# Homo sapiens DHRS13, Dehydrogenase/reductase SDR family member 13 [Q6UX07]

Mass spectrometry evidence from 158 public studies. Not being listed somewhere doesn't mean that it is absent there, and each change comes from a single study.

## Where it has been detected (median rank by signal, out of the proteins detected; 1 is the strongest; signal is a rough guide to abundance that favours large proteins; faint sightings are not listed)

iPSC-derived dopaminergic neurons; #2000 of 8800 (1 study)
TT cells; #2700 of 8100 (1 study)
blastocyst; #2300 of 5800 (1 study)
prostate tumor orthograft (Homo sapiens with Mus musculus); #1800 of 2700 (1 study)
2-cell embryo; #2800 of 6100 (1 study)
retinal pigment epithelium; #3100 of 7100 (1 study)
D283 Med cells; #3600 of 9600 (1 study)
SK-BR-3 cells; #2800 of 5600 (1 study)
medulloblastoma; #3400 of 8200 (1 study)
medulloblastoma tumor; #3400 of 8300 (1 study)
pancreatic neuroendocrine neoplasm; #3200 of 7000 (1 study)
germinal vesicle oocytes; #3000 of 6000 (1 study)
cervical squamous cell carcinoma cells; #3100 of 6300 (1 study)
CD4+ T cells; #3400 of 7700 (1 study)
NCI-H660 cells; #3900 of 9500 (1 study)
Merkel cell carcinoma xenograft tumor (Homo sapiens with Mus musculus); #4200 of 11000 (1 study)
Calu-3 cells (Homo sapiens with Severe acute respiratory syndrome coronavirus 2); #3500 of 7400 (1 study)
breast tumor; #3100 of 5400 (2 studies, 1700 to 4400)
Caco-2 cells (Homo sapiens with Severe acute respiratory syndrome coronavirus 2); #3600 of 7400 (1 study)
T47D cells; #3300 of 5900 (3 studies, 2900 to 4000)
diffuse intrinsic pontine glioma cells; #2700 of 4100 (1 study)
hepatocytes; #3100 of 5200 (2 studies, 2600 to 3500)
prostate cancer cells; #4300 of 9600 (1 study)
skin tumor; #3600 of 6500 (1 study)
Huh7 cells (Homo sapiens with Severe acute respiratory syndrome coronavirus 2); #3900 of 7600 (1 study)
22Rv1 cells; #3700 of 6700 (3 studies, 3000 to 4500)
A673 cells; #3600 of 6300 (1 study)
LNCaP cells; #3700 of 6600 (3 studies, 3300 to 5200)
Caco-2 cells; #3600 of 6300 (2 studies, 3600 to 3700)
NB1 cells; #4200 of 8300 (2 studies, 2300 to 6100)
H441 cells; #4100 of 7700 (2 studies, 4000 to 4100)
induced neurons; #4300 of 8700 (2 studies, 4200 to 4500)
iPSC-derived astrocytes; #3400 of 5200 (1 study)
MCF-7 cells; #4000 of 7300 (8 studies, middle half 3700 to 4200)
iPSC-derived midbrain dopaminergic neurons; #3800 of 6800 (2 studies, 3400 to 4300)
prostate cancer organoids; #4000 of 7100 (1 study)
vertebra bone marrow; #3500 of 5400 (1 study)
COR-L24 cells; #4400 of 8500 (1 study)
KYSE-270 cells; #4300 of 8300 (1 study)
293T cells; #4100 of 7600 (1 study)
DAOY cells; #4000 of 7000 (1 study)
K562 cells; #4200 of 7700 (7 studies, 3200 to 5600)
OE33 cells; #3600 of 5500 (1 study)
293T cells (Homo sapiens with Severe acute respiratory syndrome coronavirus 2); #4200 of 7600 (1 study)
MDA-MB-231 cells; #4000 of 6800 (2 studies, 2500 to 5400)
telencephalic organoids; #3700 of 5900 (1 study)
Calu-3 cells; #4200 of 7400 (2 studies, 3300 to 5200)
HEK293 cells; #4200 of 7300 (6 studies, 3200 to 7200)
induced pluripotent stem cells; #4400 of 7900 (8 studies, middle half 4200 to 4500)
Huh7 cells (Homo sapiens with SARS coronavirus); #4000 of 6500 (1 study)
iPSC-derived neurons; #4300 of 7500 (4 studies, 3600 to 4600)
proximal tubular epithelial cells; #4000 of 6400 (1 study)
embryonic stem cells; #4300 of 7200 (3 studies, 3400 to 5700)
anterior lens capsule; #3800 of 5500 (1 study)
mesenchymal stem cells; #4300 of 6800 (1 study)
iPSC-derived neural cells; #4700 of 8300 (1 study)
VCaP cells; #4100 of 6300 (2 studies, 3700 to 4500)
neural progenitor cells; #4200 of 6500 (2 studies, 3900 to 4500)
MEL202 R625G-DEG cells; #4600 of 7900 (1 study)
cerebral organoids; #4600 of 7800 (1 study)
LS174T cells; #4000 of 6000 (1 study)
SU.86.86 cells; #4700 of 7900 (1 study)
glioma stem cells; #5000 of 8500 (2 studies, 4200 to 5700)
Huh7 cells; #4700 of 7600 (5 studies, 3900 to 7000)
HEK293T cells; #5000 of 8500 (3 studies, 4900 to 5800)
H460 cells; #4400 of 6500 (1 study)
jejunal enteroids; #4500 of 6700 (1 study)
HepG2 cells; #4800 of 7900 (6 studies, 3400 to 5400)
BT-474 cells; #4900 of 7700 (2 studies, 3400 to 6300)
SK-MEL-2 cells; #5000 of 8000 (1 study)
MDA-MB-468 cells; #5900 of 11000 (1 study)
pancreatic islets; #4700 of 6900 (1 study)
A549 cells; #5100 of 7900 (3 studies, 4100 to 6400)
HAP1 cells; #4800 of 7200 (5 studies, 4700 to 5900)
GP2d cells; #4700 of 6700 (1 study)
iPSC-derived cardiomyocytes; #6000 of 11000 (1 study)
Jurkat cells; #5000 of 7500 (3 studies, 4600 to 5900)
MCF7 and T47D cells; #4900 of 7400 (1 study)
SH-SY5Y cells; #5100 of 8000 (4 studies, 4500 to 5600)
articular chondrocytes; #4900 of 7200 (1 study)
U2OS cells; #5000 of 7400 (3 studies, 2300 to 5400)
cultured cancer cells; #5300 of 8300 (1 study)
A431 cells; #5200 of 7900 (1 study)
SW480 cells; #5400 of 8500 (1 study)
T-REx-293 cells; #5600 of 8900 (1 study)
MCF10A cells; #5500 of 8300 (2 studies, 4600 to 6300)
trophectoderm-like cells; #5700 of 8600 (1 study)
SK-MEL-147 cells; #5500 of 8000 (1 study)
ARPE-19 cells; #5600 of 8300 (1 study)
mammary xenograft tumor (Homo sapiens with Mus musculus); #5700 of 8300 (1 study)
LS180 cells; #7200 of 11000 (1 study)
HCT116 cells; #7500 of 11000 (1 study)

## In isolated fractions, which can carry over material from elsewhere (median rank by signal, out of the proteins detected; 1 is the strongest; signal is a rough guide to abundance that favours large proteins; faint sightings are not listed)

HEK293T cells, REEP5-positive ER membrane vesicles; #840 of 3700 (1 study)

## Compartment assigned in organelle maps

endoplasmic reticulum (UniProt gives secreted); U2OS cells, HEK293 cells
nuclear outer membrane-endoplasmic reticulum membrane network (UniProt gives secreted); HEK293 cells

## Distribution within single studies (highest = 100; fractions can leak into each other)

SK-BR-3 cells 100, MCF7 cells 78, HCC1937 cells 73, LCC2 cells 64, down to BT-549 cells 45
HCC1419 cells 100, T47D cells 49, MCF7 cells 44, CAL-51 cells 36, down to HCC1143 cells 21
MDA-MB-453 cells 100, HCC1599 cells 83, HCC2157 cells 74, MDA-MB-468 cells 58, down to BT-549 cells 43
hepatocytes 100, liver sinusoidal endothelial cells 4, Kupffer cells 3, hepatic stellate cells 3
COG-LL-394h cells 100, MHH-CALL-2 cells 84, PEER cells 84, COG-LL-355h cells 84, down to CCRF-SB cells 38
TT cells 100, COR-L24 cells 37, KYSE-270 cells 34, SU.86.86 cells 26
MCF7 cells 100, K562 cells 67, Jurkat cells 46, SK-MEL-2 cells 43, down to NCI-H2030 cells 21
fractions of HEK293T cells: REEP5-positive ER membrane vesicles 100, microsomes 7, whole 2

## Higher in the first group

human 22Rv1 prostate cancer cells vs human RWPE-1 benign prostate epithelial cells | 22Rv1 prostate cancer cells vs benign RWPE-1 cells, both in MEM | 2.6x (n=3)
10-week cortical organoids differentiated from human induced pluripotent stem cells vs human induced pluripotent stem cells (UCLiOO017-A-1 line) | cortical organoids (IDMA medium) vs undifferentiated iPSCs | quantified only in IDMA organoid (n=3)
10-week cortical organoids differentiated from human induced pluripotent stem cells vs human induced pluripotent stem cells (UCLiOO017-A-1 line) | cortical organoids (BrainPhys medium) vs undifferentiated iPSCs | quantified only in BrainPhys organoid (n=3)
embryoid bodies differentiated from human HS980 embryonic stem cells vs human HS980 embryonic stem cells | embryoid body differentiation vs undifferentiated stem cells | 1.4x (n=3)
FACS-sorted erythroid cells from in vitro differentiation of human CD34+ hematopoietic stem and progenitor cells | polychromatophilic stage vs late basophilic stage | 1.7x (n=4)
human GSC456 glioblastoma stem cells | YRDC knockdown vs control knockdown, both in high threonine medium | 1.3x (n=4)
human HEK293 Flp-In T-REx cells | ATP5MG-tFT expression vs no fusion protein | quantified only in ATP5MG-tFT (n=4)
human HEK cells with inducible His-tagged SPG7 | doxycycline-induced SPG7 E409Q vs uninduced (DMSO) | 1.6x (n=5)
human HEK293T cells | NDUFA8 knockout vs wild type | 1.6x (n=3)
human HEK293T cells | NDUFAF1 knockout vs wild type | 1.8x (n=3)
human HEK293T cells | NDUFAF4 knockout vs wild type | 1.8x (n=3)
human HEK293T cells | NDUFB3 knockout vs wild type | 1.9x (n=3)
human induced pluripotent stem cells 201B7 vs human dermal fibroblasts HDF1388 in culture | iPSC 201B7 vs parental dermal fibroblasts | 11x (n=3)
human induced pluripotent stem cells differentiated into keratinocytes in culture | day 17 of differentiation vs day 0 | 1.7x (n=5)
human Ff-I01 iPSCs differentiated into hepatocyte-like cells in 2D culture | day 4 of differentiation vs day 0 iPSCs | 1.7x (n=2)
human Ff-I01 iPSCs differentiated into hepatocyte-like cells in 2D culture | day 7 of differentiation vs day 0 iPSCs | 2.7x (n=3)
human Ff-I01 iPSCs differentiated into hepatocyte-like cells in 2D culture | day 9 of differentiation vs day 0 iPSCs | 2.5x (n=3)
human Ff-I01 iPSCs differentiated into hepatocyte-like cells in 2D culture | day 11 of differentiation vs day 0 iPSCs | 2.5x (n=3); this study has 3 more such comparisons
human LNCaP prostate cancer cells vs human RWPE-1 benign prostate epithelial cells | LNCaP prostate cancer cells vs benign RWPE-1 cells, both in MEM | 3.3x (n=3)
human LNCaP cells grown in charcoal-stripped serum medium | 10 nM R1881 vs ethanol vehicle | 1.5x (n=3)
human MCF7 breast cancer cells | STARD7 shRNA knockdown vs control shRNA | 1.7x (n=3)
human PaTu-8902 pancreatic cancer cells | 500 nM brequinar (7 days) vs DMSO | 1.5x (n=3)
human PaTu-8902 pancreatic cancer cells | 5 uM brequinar (7 days) vs DMSO | 1.4x (n=3)
primary proximal tubular epithelial cells cultured from human kidney | hypoxia (1% O2, 24 h) vs normoxia (20% O2, 24 h) | 1.3x (n=3)
in vitro differentiated human SGBS adipocytes | 10 µM TBBPA vs DMSO (8 days) | 1.9x (n=4)
in vitro differentiated human SGBS adipocytes | 10 µM TCBPA vs DMSO (8 days) | 1.9x (n=4)
human SH-SY5Y neuroblastoma cells | FT671 vs DMSO, undifferentiated | 2x (n=3)

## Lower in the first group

cultured human cells | covalent PIN1 inhibitor CL71 vs DMSO | 1.4x (n=2)
FACS-sorted erythroid cells from in vitro differentiation of human CD34+ hematopoietic stem and progenitor cells | orthochromatic stage vs polychromatophilic stage | 2x (n=4)
human induced pluripotent stem cells differentiated into keratinocytes in culture | passage 0 vs day 17 of differentiation | 2x (n=5)
membrane proteins from human lung adenocarcinoma cell lines | CL1-5 cell line vs CL1-0 cell line | 1.8x (n=3)
human LX-2 hepatic stellate cell line lysates | TGF-β1 vs untreated | 1.6x (n=6)
human MCF10A cells | TGF-β1 (10 days) vs untreated | 1.5x (n=2)
laser-microdissected cells from formalin-fixed prostate tissue of a patient with signet ring cell carcinoma | signet ring carcinoma cells vs non-cancerous epithelial cells | 2.9x (n=3)
human induced pluripotent stem cell-derived retinal pigment epithelium monolayers | 48 h after enzymatic dissociation vs undissociated monolayer | 1.4x (n=3)
human SH-SY5Y neuroblastoma cells | differentiation for 10 days vs undifferentiated, wild type | 1.8x (n=3)
human U251 glioblastoma cells under continuous temozolomide treatment | temozolomide for 6 days vs untreated | 2.1x (n=5)
human U251 glioblastoma cells under continuous temozolomide treatment | temozolomide for 10 days vs untreated | 1.7x (n=5)

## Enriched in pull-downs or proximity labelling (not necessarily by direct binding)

anti-FLAG pull-downs from human 293FT cells | FLAG-SPSB1 pull-down vs empty vector pull-down | 7.1x (n=4)
GFP pull-downs from human cultured epithelial cells | TXNDC15-GFP pull-down vs control IP | quantified only in TXNDC15-GFP IP (n=2)
streptavidin pull-downs from ER membrane fractions of human HEK293T cells treated with oleic acid | TurboID-TMEM120A vs TurboID-NES | 8.7x (n=3)
anti-HA pull-downs from human SH-SY5Y cells stably expressing HA-FLAG-tagged proteins | HA-FLAG-CCNF pull-down vs HA-FLAG-TBC1D7 pull-down | quantified only in CCNF bait (n=3)

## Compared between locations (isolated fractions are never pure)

archival FFPE triple-negative breast cancer tissue, laser-microdissected cellular neighborhoods | immune-enriched vs tumor-enriched cellular neighborhood | 2.9x lower (n=4)
Homo sapiens | hepatic stellate cells vs hepatocytes | 23x lower (n=3)
Homo sapiens | liver sinusoidal endothelial cells vs hepatocytes | 18x lower (n=3)
human neural stem cells | nucleus vs cytosol | 1.7x higher (n=4)